**SPCC1235.01 (Uncharacterized protein C1235.01) in Schizosaccharomyces pombe [O59779]**

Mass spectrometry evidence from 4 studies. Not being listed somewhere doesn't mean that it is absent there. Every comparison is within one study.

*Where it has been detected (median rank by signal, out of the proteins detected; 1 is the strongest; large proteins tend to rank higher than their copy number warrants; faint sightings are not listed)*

cultured cells: rank 1200 of 3000 (2 studies, 1100 to 1400)

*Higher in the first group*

phosphate-free medium for 4 h vs before starvation [Schizosaccharomyces pombe whole-cell lysates]: 1.8-fold
phosphate-free medium for 8 h vs before starvation [Schizosaccharomyces pombe whole-cell lysates]: 3.1-fold
phosphate-free medium for 12 h vs before starvation [Schizosaccharomyces pombe whole-cell lysates]: 3.2-fold
phosphate-free medium for 24 h vs before starvation [Schizosaccharomyces pombe whole-cell lysates]: 2.9-fold

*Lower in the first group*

phosphate starvation for 12 h vs phosphate-replete medium [culture medium of Schizosaccharomyces pombe cells grown in defined synthetic medium for 12 h]: 1.7-fold (n=3)